# Bos taurus SMARCA5 – SWI/SNF related, matrix associated, actin dependent regulator of chromatin, subfamily a, member 5

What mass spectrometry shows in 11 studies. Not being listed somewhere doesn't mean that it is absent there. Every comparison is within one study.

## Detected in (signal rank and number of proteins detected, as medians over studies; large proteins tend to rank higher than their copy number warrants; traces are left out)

- peripheral blood lymphocytes	rank 350 of 1900 (1 study)
- MDBK cells	rank 840 of 3100 (1 study)
- MDBK cells (Bos taurus with Caprine alphaherpesvirus 1)	rank 860 of 3100 (1 study)
- blastocyst	rank 760 of 2200 (2 studies, 660 to 860)
- arcuate nucleus	rank 1100 of 4300 (1 study)
- myoblasts	rank 1200 of 4800 (1 study)
- granulosa cells	rank 1400 of 4100 (1 study)
- anterior pituitary	rank 1500 of 3800 (1 study)
- testis	rank 1800 of 4400 (1 study)
- rumen epithelium	rank 1600 of 3000 (1 study)

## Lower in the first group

- conventional differentiation medium vs undifferentiated myoblasts in myoblast medium, in primary bovine myoblast lines derived from skeletal muscle and expanded in culture: 1.6× (n=2)

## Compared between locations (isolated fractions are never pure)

- ovarian cortex vs ovarian medulla, in Bos taurus decellularized extracellular matrix: 2.3× higher (n=10)